## Escherichia coli PTS system glucose-specific EIIA component (crr)

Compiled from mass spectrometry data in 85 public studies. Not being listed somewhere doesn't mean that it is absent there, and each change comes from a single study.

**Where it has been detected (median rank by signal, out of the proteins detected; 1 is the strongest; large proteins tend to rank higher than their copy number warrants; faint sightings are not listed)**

  biofilm | #66 of 2100 (2 studies, 30 to 100)
  cultured cells (Escherichia coli with Escherichia virus T7) | #83 of 2700 (1 study)
  cultured cells (Escherichia coli with Eggerthella lenta) | #61 of 1300 (1 study)
  cultured cells (Escherichia coli with Escherichia phage hildybeyeler) | #88 of 2400 (1 study)
  adhered cells | #60 of 1000 (1 study)
  cultured cells | #80 of 1600 (69 studies, middle half 57 to 120)
  cultured cells (Escherichia coli with Piromyces finnis) | #150 of 1600 (1 study)
  SNU-C5 cells (Homo sapiens with Escherichia coli) | #3900 of 9100 (1 study)

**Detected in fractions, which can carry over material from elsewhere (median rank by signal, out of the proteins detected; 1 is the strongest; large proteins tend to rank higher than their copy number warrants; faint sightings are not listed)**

  cultured cells, soluble fraction | #26 of 2100 (1 study)
  cultured cells, 20S particles | #99 of 1100 (1 study)
  cultured cells, 50S ribosomal subunits | #70 of 560 (1 study)
  cultured cells, extracellular vesicles | #96 of 750 (1 study)
  colony biofilm, outer membrane and extracellular matrix | #90 of 610 (1 study)
  cultured cells, insoluble fraction | #190 of 1900 (3 studies, 32 to 230)
  cultured cells, Tris-soluble fraction | #130 of 830 (1 study)
  cultured cells, 30S ribosomal particles | #150 of 1000 (1 study)
  cultured cells, ribosomes | #150 of 660 (1 study)
  culture medium (Escherichia phage lambda with Escherichia coli) | #250 of 1500 (1 study)
  cultured cells, inclusion bodies | #220 of 1100 (1 study)
  cultured cells, OOPS interphase | #240 of 1100 (1 study)
  cultured cells, 40S particles | #270 of 1000 (1 study)
  cultured cells, membranes | #430 of 1600 (2 studies, 270 to 580)
  cultured cells, membrane vesicles | #450 of 1500 (1 study)
  cultured cells, membrane vesicles, gradient fraction 11 | #530 of 1900 (1 study)
  cultured cells, membrane vesicles, gradient fraction 8 | #570 of 2000 (1 study)

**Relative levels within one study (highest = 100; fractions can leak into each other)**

  fractions of cultured cells: Tris-soluble fraction 100, Tris/Triton X-100-soluble fraction 63

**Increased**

  nitroxoline-resistant mutant M7 vs wild type, in Escherichia coli ATCC 25922 grown to early stationary phase in Mueller-Hinton broth: 1.6-fold (n=4)
  evolved clones after 18 rounds of adaptive evolution vs starting unevolved strain, in engineered fermentation-deficient Escherichia coli CM15 strain expressing the rBOX fatty-alcohol pathway, grown on glucose in M9 medium: 1.5-fold (n=3)
  EPEC-0 infection (2 h) vs uninfected, in human SNU-C5 colorectal cancer cells: 10-fold (n=2)
  EPEC-1 infection (2 h) vs uninfected, in human SNU-C5 colorectal cancer cells: 51-fold (n=2)
  EPEC-2 infection (2 h) vs uninfected, in human SNU-C5 colorectal cancer cells: 45-fold (n=2)
  EPEC-1 TirAA infection (2 h) vs uninfected, in human SNU-C5 colorectal cancer cells: 64-fold (n=2)

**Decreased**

  periplasmic hGH production (DsbA signal peptide) vs empty vector, in Escherichia coli W3110 Δrha cells carrying a rhamnose-inducible expression vector, grown in LB: 4.2-fold (n=3)
  periplasmic hGH production (OmpA signal peptide) vs empty vector, in Escherichia coli W3110 Δrha cells carrying a rhamnose-inducible expression vector, grown in LB: 3.4-fold (n=3)
  periplasmic hGH production (PhoA signal peptide) vs empty vector, in Escherichia coli W3110 Δrha cells carrying a rhamnose-inducible expression vector, grown in LB: 3.2-fold (n=3)
  aerobic vs anaerobic growth, wild type, in uropathogenic Escherichia coli CFT073 cells grown in MOPS glucose minimal medium: 1.7-fold (n=3)
  5x rnpA49 amplification vs rnpA49 parent, both at 40 C, in Escherichia coli K-12 MG1655 cultures: 1.3-fold (n=2)
  evolved K4Me2 vs K4e parental strain, during mevalonate production, in engineered formatotrophic Escherichia coli K4 strains carrying the mevalonate pathway plasmid: 1.8-fold (n=4)